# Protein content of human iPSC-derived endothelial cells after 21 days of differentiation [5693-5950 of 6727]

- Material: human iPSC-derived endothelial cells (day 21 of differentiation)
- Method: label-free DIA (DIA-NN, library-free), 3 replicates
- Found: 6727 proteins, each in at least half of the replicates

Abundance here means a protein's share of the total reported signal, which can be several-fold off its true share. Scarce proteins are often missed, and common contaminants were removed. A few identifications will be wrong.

rank	symbol	protein	amount (ppm)	found_in
5693	PRDM2	PR domain zinc finger protein 2	4.3	3/3
5694	CXorf38	Uncharacterized protein CXorf38	4.3	2/3
5695	PIK3R2	Phosphatidylinositol 3-kinase regulatory subunit beta	4.3	2/3
5696	WSB2	WD repeat and SOCS box-containing protein 2	4.3	2/3
5697	MAP3K4	Mitogen-activated protein kinase kinase kinase 4	4.3	3/3
5698	DNAJC14	DnaJ homolog subfamily C member 14	4.3	3/3
5699	AFG1L	AFG1-like ATPase	4.2	3/3
5700	PGAP1	GPI inositol-deacylase	4.2	3/3
5701	C2orf76	UPF0538 protein C2orf76	4.2	3/3
5702	UBN1	Ubinuclein-1	4.2	3/3
5703	TMEM63A	Mechanosensitive cation channel TMEM63A	4.2	3/3
5704	ZDHHC12	Palmitoyltransferase ZDHHC12	4.2	3/3
5705	MFSD3	Major facilitator superfamily domain-containing protein 3	4.2	3/3
5706	PLEKHA5	Pleckstrin homology domain-containing family A member 5	4.2	2/3
5707	SLC25A25	Mitochondrial adenyl nucleotide antiporter SLC25A25	4.2	3/3
5708	GDAP1	Ganglioside-induced differentiation-associated protein 1	4.2	3/3
5709	LRRC17	Leucine-rich repeat-containing protein 17	4.2	3/3
5710	RB1CC1	RB1-inducible coiled-coil protein 1	4.2	3/3
5711	PRIM2	DNA primase large subunit	4.2	3/3
5712	ZGPAT	Zinc finger CCCH-type with G patch domain-containing protein	4.2	3/3
5713	PEX12	Peroxisome assembly protein 12	4.2	2/3
5714	CRLF3	Cytokine receptor-like factor 3	4.2	3/3
5715	LZTFL1	Leucine zipper transcription factor-like protein 1	4.2	3/3
5716	RUFY3	Protein RUFY3	4.2	2/3
5717	ST3GAL4	CMP-N-acetylneuraminate-beta-galactosamide-alpha-2,3-sialyltransferase 4	4.2	3/3
5718	TXNDC11	Thioredoxin domain-containing protein 11	4.2	3/3
5719	SUDS3	Sin3 histone deacetylase corepressor complex component SDS3	4.2	3/3
5720	TXLNG	Gamma-taxilin	4.2	3/3
5721	VPS13B	Intermembrane lipid transfer protein VPS13B	4.2	3/3
5722	PRKAR1B	cAMP-dependent protein kinase type I-beta regulatory subunit	4.2	3/3
5723	KANSL3	KAT8 regulatory NSL complex subunit 3	4.2	3/3
5724	UBXN2A	UBX domain-containing protein 2A	4.2	3/3
5725	RFX5	DNA-binding protein RFX5	4.2	3/3
5726	CLEC11A	C-type lectin domain family 11 member A	4.2	3/3
5727	URGCP	Up-regulator of cell proliferation	4.2	3/3
5728	VAV3	Guanine nucleotide exchange factor VAV3	4.2	3/3
5729	FES	Tyrosine-protein kinase Fes/Fps	4.1	3/3
5730	PTGIS	Prostacyclin synthase	4.1	2/3
5731	PAPOLG	Poly(A) polymerase gamma	4.1	3/3
5732	CCDC88A	Girdin	4.1	3/3
5733	MMADHC	Cobalamin trafficking protein CblD	4.1	2/3
5734	MICALL2	MICAL-like protein 2	4.1	3/3
5735	CARD8	Caspase recruitment domain-containing protein 8	4.1	3/3
5736	TMBIM1	Protein lifeguard 3	4.1	3/3
5737	PLA2G4C	Cytosolic phospholipase A2 gamma	4.1	2/3
5738	SUPT4H1	Transcription elongation factor SPT4	4.1	3/3
5739	SIRT1	NAD-dependent protein deacetylase sirtuin-1	4.1	3/3
5740	ARHGAP22	Rho GTPase-activating protein 22	4.1	3/3
5741	CAMKK2	Calcium/calmodulin-dependent protein kinase kinase 2	4.1	3/3
5742	FOXC1/FOXC2	Forkhead box protein C1	4.1	2/3
5743	PTAR1	Protein prenyltransferase alpha subunit repeat-containing protein 1	4.1	2/3
5744	MLST8	Target of rapamycin complex subunit LST8	4.1	3/3
5745	DPP8	Dipeptidyl peptidase 8	4.1	3/3
5746	KCTD9	BTB/POZ domain-containing protein KCTD9	4.1	3/3
5747	PXMP4	Peroxisomal membrane protein 4	4.1	3/3
5748	GIPC3	PDZ domain-containing protein GIPC3	4.1	3/3
5749	KLHL12	Kelch-like protein 12	4.1	3/3
5750	DGCR8	Microprocessor complex subunit DGCR8	4.1	3/3
5751	SLC7A6	Y+L amino acid transporter 2	4.1	3/3
5752	GON4L	GON-4-like protein	4.1	3/3
5753	SENP7	Sentrin-specific protease 7	4	3/3
5754	CORO1A	Coronin-1A	4	3/3
5755	CAAP1	Caspase activity and apoptosis inhibitor 1	4	3/3
5756	ZNFX1	NFX1-type zinc finger-containing protein 1	4	3/3
5757	CASP9	Caspase-9	4	3/3
5758	PCBD1	Pterin-4-alpha-carbinolamine dehydratase	4	3/3
5759	XIAP	E3 ubiquitin-protein ligase XIAP	4	3/3
5760	LRP6	Low-density lipoprotein receptor-related protein 6	4	3/3
5761	NANP	N-acylneuraminate-9-phosphatase	4	2/3
5762	GNPTAB	N-acetylglucosamine-1-phosphotransferase subunits alpha/beta	4	3/3
5763	CLP1	Polyribonucleotide 5'-hydroxyl-kinase Clp1	4	3/3
5764	APOBEC3B	DNA dC->dU-editing enzyme APOBEC-3B	4	2/3
5765	RND3	Rho-related GTP-binding protein RhoE	4	3/3
5766	ABCC5	ATP-binding cassette sub-family C member 5	4	3/3
5767	PHF20L1	PHD finger protein 20-like protein 1	4	3/3
5768	CHST11	Carbohydrate sulfotransferase 11	4	3/3
5769	PDE4D	3',5'-cyclic-AMP phosphodiesterase 4D	4	3/3
5770	ESPL1	Separin	4	2/3
5771	KBTBD4	Kelch repeat and BTB domain-containing protein 4	4	3/3
5772	DCAF11	DDB1- and CUL4-associated factor 11	4	3/3
5773	CCDC86	Coiled-coil domain-containing protein 86	4	3/3
5774	APOBEC3F/APOBEC3C	DNA dC->dU-editing enzyme APOBEC-3F	4	3/3
5775	AP1G2	AP-1 complex subunit gamma-like 2	4	3/3
5776	PIGM	GPI alpha-1,4-mannosyltransferase I, catalytic subunit	4	3/3
5777	DMAC2	Distal membrane-arm assembly complex protein 2	4	3/3
5778	BLTP2	Bridge-like lipid transfer protein family member 2	3.9	3/3
5779	CBR4	3-oxoacyl-[acyl-carrier-protein] reductase	3.9	2/3
5780	CYLD	Ubiquitin carboxyl-terminal hydrolase CYLD	3.9	3/3
5781	MUTYH	Adenine DNA glycosylase	3.9	3/3
5782	RNASET2	Ribonuclease T2	3.9	3/3
5783	TERF1	Telomeric repeat-binding factor 1	3.9	3/3
5784	CCND1	G1/S-specific cyclin-D1	3.9	3/3
5785	TDRD3	Tudor domain-containing protein 3	3.9	3/3
5786	ODF2	Outer dense fiber protein 2	3.9	3/3
5787	PFKFB2	6-phosphofructo-2-kinase/fructose-2,6-bisphosphatase 2	3.9	3/3
5788	TUT1	Speckle targeted PIP5K1A-regulated poly(A) polymerase	3.9	3/3
5789	TOMM40L	Mitochondrial import receptor subunit TOM40B	3.9	3/3
5790	CCDC186	Coiled-coil domain-containing protein 186	3.9	3/3
5791	NFXL1	NF-X1-type zinc finger protein NFXL1	3.9	3/3
5792	ARPP19	cAMP-regulated phosphoprotein 19	3.9	3/3
5793	RBMX2	RNA-binding motif protein, X-linked 2	3.9	2/3
5794	MEX3C	RNA-binding E3 ubiquitin-protein ligase MEX3C	3.9	3/3
5795	KDM2B	Lysine-specific demethylase 2B	3.8	3/3
5796	NTAQ1	Protein N-terminal glutamine amidohydrolase	3.8	2/3
5797	BBS2	BBSome complex member BBS2	3.8	3/3
5798	SCYL3	Protein-associating with the carboxyl-terminal domain of ezrin	3.8	3/3
5799	FOXP4/FOXP1	Forkhead box protein P4	3.8	3/3
5800	ADGRE5	Adhesion G protein-coupled receptor E5	3.8	3/3
5801	ABL1	Tyrosine-protein kinase ABL1	3.8	3/3
5802	SNX25	Sorting nexin-25	3.8	3/3
5803	UTY/KDM6A	Histone demethylase UTY	3.8	3/3
5804	EDNRA	Endothelin-1 receptor	3.8	3/3
5805	UBE2W	Ubiquitin-conjugating enzyme E2 W	3.8	2/3
5806	FNBP1	Formin-binding protein 1	3.8	2/3
5807	HELZ2	3'-5' exoribonuclease HELZ2	3.8	3/3
5808	DUS3L	tRNA-dihydrouridine(47) synthase [NAD(P)(+)]-like	3.8	3/3
5809	ZHX3	Zinc fingers and homeoboxes protein 3	3.8	3/3
5810	GOLM2	Protein GOLM2	3.8	3/3
5811	ANAPC10	Anaphase-promoting complex subunit 10	3.8	3/3
5812	RTKN	Rhotekin	3.8	3/3
5813	ZNF532	Zinc finger protein 532	3.8	3/3
5814	MAP3K2	Mitogen-activated protein kinase kinase kinase 2	3.8	3/3
5815	CUZD1	CUB and zona pellucida-like domain-containing protein 1	3.8	2/3
5816	POLD3	DNA polymerase delta subunit 3	3.8	3/3
5817	ARNT	Aryl hydrocarbon receptor nuclear translocator	3.8	3/3
5818	MPHOSPH6	M-phase phosphoprotein 6	3.8	3/3
5819	ATAD2B	ATPase family AAA domain-containing protein 2B	3.8	3/3
5820	GMCL1	Germ cell-less protein-like 1	3.8	2/3
5821	MKLN1	Muskelin	3.8	3/3
5822	CCNA2	Cyclin-A2	3.8	2/3
5823	STX6	Syntaxin-6	3.7	3/3
5824	PRPF18	Pre-mRNA-splicing factor 18	3.7	3/3
5825	AHCYL2	Adenosylhomocysteinase 3	3.7	3/3
5826	C4BPA	C4b-binding protein alpha chain	3.7	3/3
5827	MEF2D	Myocyte-specific enhancer factor 2D	3.7	3/3
5828	CLSTN1	Calsyntenin-1	3.7	3/3
5829	RC3H2	Roquin-2	3.7	3/3
5830	TMEM59	Transmembrane protein 59	3.7	3/3
5831	ZDHHC4	Palmitoyltransferase ZDHHC4	3.7	3/3
5832	MAF1	Repressor of RNA polymerase III transcription MAF1 homolog	3.7	3/3
5833	PLEKHG5	Pleckstrin homology domain-containing family G member 5	3.7	3/3
5834	NAALAD2	N-acetylated-alpha-linked acidic dipeptidase 2	3.7	3/3
5835	POLI	DNA polymerase iota	3.7	3/3
5836	RECQL5	ATP-dependent DNA helicase Q5	3.7	2/3
5837	ARHGAP26	Rho GTPase-activating protein 26	3.7	2/3
5838	OGFRL1	Opioid growth factor receptor-like protein 1	3.7	3/3
5839	JPH1	Junctophilin-1	3.7	2/3
5840	RAD54L2	Helicase ARIP4	3.7	3/3
5841	GPR143	G-protein coupled receptor 143	3.7	3/3
5842	CEACAM1	Cell adhesion molecule CEACAM1	3.7	2/3
5843	STEAP3	Metalloreductase STEAP3	3.7	2/3
5844	LPIN1	Phosphatidate phosphatase LPIN1	3.7	3/3
5845	GDF6	Growth/differentiation factor 6	3.7	2/3
5846	USP36	Ubiquitin carboxyl-terminal hydrolase 36	3.7	3/3
5847	COL20A1	Collagen alpha-1(XX) chain	3.6	2/3
5848	PLEKHO1	Pleckstrin homology domain-containing family O member 1	3.6	3/3
5849	RUNDC1	RUN domain-containing protein 1	3.6	2/3
5850	MCOLN1	Mucolipin-1	3.6	3/3
5851	TAF5	Transcription initiation factor TFIID subunit 5	3.6	3/3
5852	SARAF	Store-operated calcium entry-associated regulatory factor	3.6	2/3
5853	DHX40	Probable ATP-dependent RNA helicase DHX40	3.6	3/3
5854	ARRB2	Beta-arrestin-2	3.6	2/3
5855	NEK3	Serine/threonine-protein kinase Nek3	3.6	3/3
5856	AKAP1	A-kinase anchor protein 1, mitochondrial	3.6	3/3
5857	NT5C3B	7-methylguanosine phosphate-specific 5'-nucleotidase	3.6	2/3
5858	NBEA	Neurobeachin	3.6	3/3
5859	SNX19	Sorting nexin-19	3.6	3/3
5860	RNASEH2B	Ribonuclease H2 subunit B	3.6	3/3
5861	KDM3A	Lysine-specific demethylase 3A	3.6	3/3
5862	PTPN13	Tyrosine-protein phosphatase non-receptor type 13	3.6	3/3
5863	IQGAP3	Ras GTPase-activating-like protein IQGAP3	3.6	3/3
5864	KATNA1	Katanin p60 ATPase-containing subunit A1	3.6	3/3
5865	BCAS2	Pre-mRNA-splicing factor SPF27	3.6	3/3
5866	ZMYM3	Zinc finger MYM-type protein 3	3.6	3/3
5867	BET1L	BET1-like protein	3.6	3/3
5868	IRAK1	Interleukin-1 receptor-associated kinase 1	3.6	3/3
5869	BMX	Cytoplasmic tyrosine-protein kinase BMX	3.6	3/3
5870	CNOT8	CCR4-NOT transcription complex subunit 8	3.6	3/3
5871	UNC93B1	Protein unc-93 homolog B1	3.6	3/3
5872	WWTR1	WW domain-containing transcription regulator protein 1	3.6	3/3
5873	CHEK1	Serine/threonine-protein kinase Chk1	3.6	3/3
5874	MYSM1	Deubiquitinase MYSM1	3.6	3/3
5875	EPHX2	Bifunctional epoxide hydrolase 2	3.5	3/3
5876	PCNX3	Pecanex-like protein 3	3.5	3/3
5877	CYGB	Cytoglobin	3.5	2/3
5878	NMI	N-myc-interactor	3.5	3/3
5879	ZC2HC1A	Zinc finger C2HC domain-containing protein 1A	3.5	3/3
5880	MAP7D2	MAP7 domain-containing protein 2	3.5	3/3
5881	PEX10	Peroxisome biogenesis factor 10	3.5	2/3
5882	NCAM2	Neural cell adhesion molecule 2	3.5	3/3
5883	SAP30L	Histone deacetylase complex subunit SAP30L	3.5	3/3
5884	LY75	Lymphocyte antigen 75	3.5	2/3
5885	ADCK1	AarF domain-containing protein kinase 1	3.5	3/3
5886	FBXO6	F-box only protein 6	3.5	2/3
5887	CPS1	Carbamoyl-phosphate synthase [ammonia], mitochondrial	3.5	3/3
5888	NPR2	Atrial natriuretic peptide receptor 2	3.5	3/3
5889	DLGAP5	Disks large-associated protein 5	3.5	2/3
5890	ATG2B	Autophagy-related protein 2 homolog B	3.5	3/3
5891	CEP131	Centrosomal protein of 131 kDa	3.5	3/3
5892	SELENOS	Selenoprotein S	3.5	3/3
5893	BBX	HMG box transcription factor BBX	3.5	3/3
5894	ARPIN	Arpin	3.5	3/3
5895	EVA1A	Protein eva-1 homolog A	3.5	3/3
5896	GSTM1	Glutathione S-transferase Mu 1	3.5	2/3
5897	DOP1B	Protein DOP1B	3.5	3/3
5898	LMTK2	Serine/threonine-protein kinase LMTK2	3.5	3/3
5899	SNX13	Sorting nexin-13	3.5	3/3
5900	SOX7	Transcription factor SOX-7	3.5	3/3
5901	ANKRD13D/ANKRD13A	Ankyrin repeat domain-containing protein 13D	3.5	3/3
5902	ENGASE	Cytosolic endo-beta-N-acetylglucosaminidase	3.5	3/3
5903	SZRD1	SUZ RNA-binding domain-containing	3.5	2/3
5904	GYG2	Glycogenin-2	3.4	2/3
5905	CABIN1	Calcineurin-binding protein cabin-1	3.4	3/3
5906	MICU3	Calcium uptake protein 3, mitochondrial	3.4	3/3
5907	GIMAP6	GTPase IMAP family member 6	3.4	2/3
5908	GARRE1	Granule associated Rac and RHOG effector protein 1	3.4	3/3
5909	GAS2L1	GAS2-like protein 1	3.4	3/3
5910	APH1A	Gamma-secretase subunit APH-1A	3.4	3/3
5911	ZMYND11	Zinc finger MYND domain-containing protein 11	3.4	3/3
5912	BLTP3A	Bridge-like lipid transfer protein family member 3A	3.4	3/3
5913	SLC34A1	Sodium-dependent phosphate transport protein 2A	3.4	3/3
5914	NUP210	Nuclear pore membrane glycoprotein 210	3.4	3/3
5915	MITD1	MIT domain-containing protein 1	3.4	3/3
5916	FER	Tyrosine-protein kinase Fer	3.4	3/3
5917	WDHD1	WD repeat and HMG-box DNA-binding protein 1	3.4	3/3
5918	FUT8	Alpha-(1,6)-fucosyltransferase	3.4	3/3
5919	FOXF1	Forkhead box protein F1	3.4	2/3
5920	DGKE	Diacylglycerol kinase epsilon	3.4	3/3
5921	D2HGDH	D-2-hydroxyglutarate dehydrogenase, mitochondrial	3.4	3/3
5922	CDAN1	Codanin-1	3.4	3/3
5923	FBXO9	F-box only protein 9	3.4	2/3
5924	HOXB9/HOXD9/HOXD10/…	Homeobox protein Hox-B9	3.4	2/3
5925	FHIP2B	FHF complex subunit HOOK-interacting protein 2B	3.4	3/3
5926	GALNT11	Polypeptide N-acetylgalactosaminyltransferase 11	3.4	3/3
5927	RUNX2	Runt-related transcription factor 2	3.4	2/3
5928	OBSL1	Obscurin-like protein 1	3.4	3/3
5929	FANCD2	Fanconi anemia group D2 protein	3.4	2/3
5930	SCAP	Sterol regulatory element-binding protein cleavage-activating protein	3.3	3/3
5931	RHOF	Rho-related GTP-binding protein RhoF	3.3	3/3
5932	PEX6	Peroxisomal ATPase PEX6	3.3	3/3
5933	UST	Uronyl 2-sulfotransferase	3.3	2/3
5934	PLEKHG3	Pleckstrin homology domain-containing family G member 3	3.3	3/3
5935	CFAP410	Cilia- and flagella-associated protein 410	3.3	3/3
5936	SIX4	Homeobox protein SIX4	3.3	2/3
5937	CGGBP1	CGG triplet repeat-binding protein 1	3.3	3/3
5938	ZDHHC5	Palmitoyltransferase ZDHHC5	3.3	3/3
5939	JAG2	Protein jagged-2	3.3	2/3
5940	THAP5	THAP domain-containing protein 5	3.3	3/3
5941	MED25	Mediator of RNA polymerase II transcription subunit 25	3.3	3/3
5942	TRIR	Telomerase RNA component interacting RNase	3.3	3/3
5943	CBLB	E3 ubiquitin-protein ligase CBL-B	3.3	3/3
5944	ZNF423	Zinc finger protein 423	3.3	2/3
5945	KDM5B	Lysine-specific demethylase 5B	3.3	3/3
5946	MTRF1L	Peptide chain release factor 1-like, mitochondrial	3.3	3/3
5947	HDAC4	Histone deacetylase 4	3.3	3/3
5948	WASF1	Actin-binding protein WASF1	3.2	2/3
5949	MAN2A2	Alpha-mannosidase 2x	3.2	3/3
5950	WHR1	Winged helix repair factor 1	3.2	3/3